# Danio rerio Retinol dehydrogenase 14b (rdh14b)

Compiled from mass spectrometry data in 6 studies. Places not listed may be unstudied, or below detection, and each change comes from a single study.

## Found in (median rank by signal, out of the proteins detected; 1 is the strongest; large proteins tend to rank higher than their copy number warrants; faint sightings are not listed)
• ventricle  rank 1900 of 5000 (1 study)
• sperm  rank 1900 of 4700 (1 study)
• atrium  rank 2400 of 5300 (1 study)
• liver  rank 3300 of 5200 (1 study)
• PAC2 cells  rank 3600 of 6400 (1 study)
• larva  rank 4100 of 6000 (1 study)
• embryo  rank 5200 of 7700 (1 study)

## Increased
• zebrafish PAC2 embryonic cell line cultured cells; day 28 (late stationary phase) vs day 4 (early exponential phase): 2.1-fold (n=3)